Human serum proteins captured on a crosslinker-activated atomic force microscopy chip

Human blood serum was applied to mica chips used for atomic force microscopy, whose surface had been activated with a chemical crosslinker so that proteins bind covalently. The bound proteins were digested with trypsin directly on the chip, and the peptides were identified by label-free mass spectrometry. The list therefore describes which serum proteins end up on the chip surface, not the composition of serum as a whole.

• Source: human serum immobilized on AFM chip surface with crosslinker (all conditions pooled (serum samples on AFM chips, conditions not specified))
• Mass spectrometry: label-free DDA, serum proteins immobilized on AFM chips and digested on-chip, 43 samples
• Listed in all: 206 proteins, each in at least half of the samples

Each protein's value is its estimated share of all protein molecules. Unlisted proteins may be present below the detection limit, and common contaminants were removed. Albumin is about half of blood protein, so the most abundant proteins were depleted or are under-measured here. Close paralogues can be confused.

Immunoglobulin kappa constant (IGKC): 33%; Immunoglobulin heavy constant gamma 1 (IGHG1): 13%; Albumin (ALB): 9.6%; Apolipoprotein A-I (APOA1): 4.5%; Fibrinogen alpha chain (FGA): 4.2%; Histidine-rich glycoprotein (HRG): 3.4%; Fibrinogen beta chain (FGB): 3.3%; Apolipoprotein C-I (APOC1): 2.5%; Tetranectin (CLEC3B): 2.1%; Fibrinogen gamma chain (FGG): 1.9%; Immunoglobulin lambda constant 3 (IGLC3/IGLC2): 1.7%; Immunoglobulin heavy constant gamma 2 (IGHG2): 1.6%; Complement C3 (C3): 1.3%; Immunoglobulin heavy constant mu (IGHM): 1.2%; Immunoglobulin kappa variable 3-20 (IGKV3-20): 1.1%; Kininogen-1 (KNG1): 0.95%; Vitronectin (VTN): 0.73%; Immunoglobulin lambda-like polypeptide 5 (IGLL5/IGLC1): 0.71%; Complement factor B (CFB): 0.62%; Complement C4-B (C4B): 0.59%; Immunoglobulin kappa variable 3-15 (IGKV3-15): 0.56%; Complement C1q subcomponent subunit C (C1QC): 0.51%; Immunoglobulin kappa variable 2-28 (IGKV2-28/IGKV2D-28): 0.46%.
Immunoglobulin heavy constant alpha 1 (IGHA1): 0.43%; Complement C1q subcomponent subunit B (C1QB): 0.41%; Apolipoprotein E (APOE): 0.41%; Platelet basic protein (PPBP): 0.39%; Clusterin (CLU): 0.36%; Immunoglobulin heavy variable 3-7 (IGHV3-7): 0.26%; Plasma protease C1 inhibitor (SERPING1): 0.26%; Immunoglobulin kappa variable 3D-11 (IGKV3D-11/IGKV3-11): 0.26%; Haptoglobin (HP): 0.25%; Antithrombin-III (SERPINC1): 0.24%; Alpha-1-antitrypsin (SERPINA1): 0.24%; Apolipoprotein C-III (APOC3): 0.24%; Immunoglobulin kappa variable 4-1 (IGKV4-1): 0.23%; Inter-alpha-trypsin inhibitor heavy chain H1 (ITIH1): 0.23%; Pigment epithelium-derived factor (SERPINF1): 0.21%; Gelsolin (GSN): 0.18%; Immunoglobulin heavy constant gamma 4 (IGHG4): 0.15%; Apolipoprotein B-100 (APOB): 0.15%; Inter-alpha-trypsin inhibitor heavy chain H2 (ITIH2): 0.15%; Immunoglobulin lambda variable 1-47 (IGLV1-47/IGLV1-44): 0.15%; Heparin cofactor 2 (SERPIND1): 0.15%; Hemopexin (HPX): 0.14%; Lysozyme C (LYZ): 0.14%.
Complement component C9 (C9): 0.14%; Apolipoprotein A-IV (APOA4): 0.14%; Immunoglobulin kappa variable 1-8 (IGKV1-8): 0.14%; Immunoglobulin kappa variable 1-33 (IGKV1-33/IGKV1D-33): 0.14%; Complement C1s subcomponent (C1S): 0.12%; C4b-binding protein alpha chain (C4BPA): 0.12%; Coagulation factor XII (F12): 0.12%; Immunoglobulin heavy variable 5-51 (IGHV5-51): 0.11%; Apolipoprotein A-II (APOA2): 0.11%; Plasma serine protease inhibitor (SERPINA5): 0.11%; Complement factor H (CFH): 0.1%; Fibronectin (FN1): 0.1%; Vitamin D-binding protein (GC): 0.096%; Alpha-1-antichymotrypsin (SERPINA3): 0.096%; Hemoglobin subunit beta (HBB): 0.095%; Immunoglobulin heavy variable 3-74 (IGHV3-74/IGHV3-66/IGHV3-53): 0.093%; Insulin-like growth factor-binding protein 3 (IGFBP3): 0.091%; Immunoglobulin lambda variable 3-21 (IGLV3-21): 0.086%; Platelet factor 4 (PF4/PF4V1): 0.085%; Immunoglobulin kappa variable 2-24 (IGKV2-24/IGKV2D-24): 0.081%; Serum paraoxonase/arylesterase 1 (PON1): 0.079%; Ceruloplasmin (CP): 0.079%; Beta-2-glycoprotein 1 (APOH): 0.077%.
Plasma kallikrein (KLKB1): 0.077%; Serotransferrin (TF): 0.075%; Coagulation factor XI (F11): 0.074%; Prothrombin (F2): 0.074%; Selenoprotein P (SELENOP): 0.073%; Protein AMBP (AMBP): 0.071%; Glyceraldehyde-3-phosphate dehydrogenase (GAPDH): 0.07%; Complement component C8 gamma chain (C8G): 0.069%; Plasminogen (PLG): 0.066%; Inter-alpha-trypsin inhibitor heavy chain H4 (ITIH4): 0.064%; Procollagen C-endopeptidase enhancer 1 (PCOLCE): 0.062%; Protein S100-A9 (S100A9): 0.061%; Kallistatin (SERPINA4): 0.059%; Complement component C8 beta chain (C8B): 0.056%; Complement factor I (CFI): 0.055%; Apolipoprotein D (APOD): 0.055%; Ubiquitin-ribosomal protein eL40 fusion protein (UBA52/RPS27A/UBB/…): 0.053%; Apolipoprotein C-II (APOC2): 0.053%; Proteoglycan 4 (PRG4): 0.052%; Complement component C7 (C7): 0.045%; Immunoglobulin J chain (JCHAIN): 0.041%; Immunoglobulin heavy constant gamma 3 (IGHG3): 0.041%; Complement C1q subcomponent subunit A (C1QA): 0.041%.
Transthyretin (TTR): 0.039%; Submaxillary gland androgen-regulated protein 3B (SMR3B): 0.037%; Complement component C6 (C6): 0.037%; Immunoglobulin heavy variable 3-72 (IGHV3-72): 0.036%; Complement C1r subcomponent (C1R): 0.035%; Cofilin-1 (CFL1): 0.033%; Complement C4-A (C4A): 0.03%; Immunoglobulin heavy variable 3-49 (IGHV3-49): 0.029%; Immunoglobulin heavy variable 6-1 (IGHV6-1): 0.026%; Complement C5 (C5): 0.026%; Retinoic acid receptor responder protein 2 (RARRES2): 0.026%; Hemoglobin subunit alpha (HBA1): 0.026%; Actin, cytoplasmic 1 (ACTB/ACTG1): 0.023%; Immunoglobulin kappa variable 1-17 (IGKV1-17): 0.022%; Cystatin-C (CST3): 0.019%; Alpha-2-macroglobulin (A2M): 0.019%; Angiotensinogen (AGT): 0.017%; Junction plakoglobin (JUP): 0.016%; Immunoglobulin kappa variable 1-5 (IGKV1-5): 0.016%; Serum amyloid P-component (APCS): 0.015%; Lipopolysaccharide-binding protein (LBP): 0.015%; Thioredoxin (TXN): 0.015%; Pleckstrin (PLEK): 0.015%.
Peptidyl-prolyl cis-trans isomerase B (PPIB): 0.014%; Vitamin K-dependent protein S (PROS1): 0.014%; Zinc-alpha-2-glycoprotein (AZGP1): 0.014%; Peroxiredoxin-1 (PRDX1): 0.013%; Sulfhydryl oxidase 1 (QSOX1): 0.013%; Complement factor H-related protein 1 (CFHR1): 0.013%; Serum amyloid A-4 protein (SAA4): 0.012%; Protein S100-A8 (S100A8): 0.012%; Histone H4 (H4C1): 0.011%; Immunoglobulin kappa variable 2-30 (IGKV2-30/IGKV2D-30): 0.011%; Complement factor H-related protein 5 (CFHR5): 0.011%; Protein Z-dependent protease inhibitor (SERPINA10): 0.011%; Carboxypeptidase B2 (CPB2): 0.01%; Angiogenin (ANG): 0.01%; Immunoglobulin heavy variable 4-34 (IGHV4-34): 0.01%; Apolipoprotein L1 (APOL1): 0.0098%; Galectin-7 (LGALS7): 0.0094%; Desmoplakin (DSP): 0.0092%; Apolipoprotein C-IV (APOC4): 0.0092%; Complement component C8 alpha chain (C8A): 0.0089%; Immunoglobulin kappa variable 1-16 (IGKV1-16): 0.0089%; Complement C2 (C2): 0.0086%; Immunoglobulin lambda variable 6-57 (IGLV6-57): 0.0082%.
C-C motif chemokine 14 (CCL14): 0.0081%; Fatty acid-binding protein 5 (FABP5): 0.0077%; Arginase-1 (ARG1): 0.007%; Alpha-2-HS-glycoprotein (AHSG): 0.0069%; Lumican (LUM): 0.0067%; Complement factor D (CFD): 0.0066%; Coagulation factor V (F5): 0.0066%; Annexin A2 (ANXA2/ANXA2P2): 0.0066%; Insulin-like growth factor-binding protein 5 (IGFBP5): 0.0062%; Hepatocyte growth factor activator serine protease (HGFAC): 0.0061%; Immunoglobulin heavy variable 3-15 (IGHV3-15): 0.0058%; Factor VII-activating protease (HABP2): 0.0055%; Cathepsin D (CTSD): 0.0048%; Coagulation factor X (F10): 0.0048%; Pyruvate kinase PKM (PKM): 0.0045%; Insulin-like growth factor-binding protein 2 (IGFBP2): 0.0045%; Insulin-like growth factor-binding protein complex acid labile subunit (IGFALS): 0.004%; ADP/ATP translocase 3 (SLC25A6/SLC25A4/SLC25A5): 0.004%; Tyrosine-protein phosphatase non-receptor type substrate 1 (SIRPA/SIRPG/SIRPB1): 0.0039%; C4b-binding protein beta chain (C4BPB): 0.0039%; Heat shock protein beta-1 (HSPB1): 0.0038%; Thrombospondin-1 (THBS1): 0.0034%; Immunoglobulin heavy constant delta (IGHD): 0.0034%.
Bleomycin hydrolase (BLMH): 0.0034%; Retinol-binding protein 4 (RBP4): 0.0034%; CD5 antigen-like (CD5L): 0.0032%; Coagulation factor IX (F9): 0.0032%; Afamin (AFM): 0.0031%; Alpha-enolase (ENO1): 0.0031%; Alpha-2-antiplasmin (SERPINF2): 0.003%; Immunoglobulin lambda variable 3-25 (IGLV3-25): 0.0028%; Carboxypeptidase N catalytic chain (CPN1): 0.0028%; Pancreatic adenocarcinoma up-regulated factor (ZG16B): 0.0023%; Cadherin-1 (CDH1): 0.0022%; Endoplasmic reticulum chaperone BiP (HSPA5): 0.002%; Lactotransferrin (LTF): 0.002%; Serum amyloid A-1 protein (SAA1): 0.002%; Inter-alpha-trypsin inhibitor heavy chain H3 (ITIH3): 0.0019%; Haptoglobin-related protein (HPR): 0.0018%; Elongation factor 1-alpha 1 (EEF1A1/EEF1A1P5/EEF1A2): 0.0018%; Gamma-glutamylcyclotransferase (GGCT): 0.0016%; Fermitin family homolog 3 (FERMT3): 0.0016%; Annexin A1 (ANXA1): 0.0015%; Phospholipid transfer protein (PLTP): 0.0014%; 14-3-3 protein zeta/delta (YWHAZ): 0.0013%; Talin-1 (TLN1): 0.0013%.
Thrombospondin-4 (THBS4): 0.0013%; Chondroadherin (CHAD): 0.0012%; Cystatin-SN (CST1): 0.0012%; Fibulin-1 (FBLN1): 0.0011%; Transforming growth factor-beta-induced protein ig-h3 (TGFBI): 0.0011%; Adenylyl cyclase-associated protein 1 (CAP1): 0.001%; F-box only protein 50 (NCCRP1): 0.001%; Catalase (CAT): 0.00099%; Myosin-4 (MYH4): 0.00094%; Alpha-1B-glycoprotein (A1BG): 0.00093%; Collagen alpha-1(XVIII) chain (COL18A1): 0.00087%; Filamin-A (FLNA): 0.00086%; Protein disulfide-isomerase A3 (PDIA3): 0.0008%; Tropomyosin alpha-3 chain (TPM3/TPM4/TPM1/…): 0.00073%; FYVE, RhoGEF and PH domain-containing protein 6 (FGD6): 0.00067%; Vitamin K-dependent protein C (PROC): 0.00063%; Plakophilin-1 (PKP1): 0.00062%; Coagulation factor XIII A chain (F13A1): 0.00052%; Hepatocyte growth factor-like protein (MST1/MST1L): 0.00032%; Carboxypeptidase A4 (CPA4): 0.00028%; Thyroxine-binding globulin (SERPINA7): 0.00017%; von Willebrand factor (VWF): 0.00017%.

Immunoglobulin chains, especially the kappa constant region and IgG1 heavy chain, rank above albumin, which is far less dominant than in whole serum; this fits preferential capture of some proteins by the activated surface. The fibrinogen alpha, beta and gamma chains rank high even though clotting normally removes most fibrinogen from serum, so the material may have been plasma or incompletely clotted serum, and fibrinogen also binds readily to surfaces. Apolipoproteins (APOA1, APOC1, APOE) and complement components, including C3 and the C1q subunits, are also prominent. Values are each protein's share of the total molar signal, not absolute amounts.